## Gnat3 – Guanine nucleotide-binding protein G(t) subunit alpha-3 in Mus musculus

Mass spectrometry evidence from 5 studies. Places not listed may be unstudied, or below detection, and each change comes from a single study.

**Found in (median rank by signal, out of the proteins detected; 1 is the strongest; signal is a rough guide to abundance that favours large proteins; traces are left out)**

- cultured hippocampal neurons [#2300 of 4400 (1 study)]
- embryo head [#4200 of 7400 (1 study)]
- neural progenitor cells [#4200 of 6300 (1 study)]

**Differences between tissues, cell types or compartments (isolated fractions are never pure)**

- cTECs vs mTECs [Mus musculus]: 4-fold lower (n=3)
- cranial vs spinal motor neurons, both untreated at 0 h [Mus musculus]: 2.5-fold higher (n=2)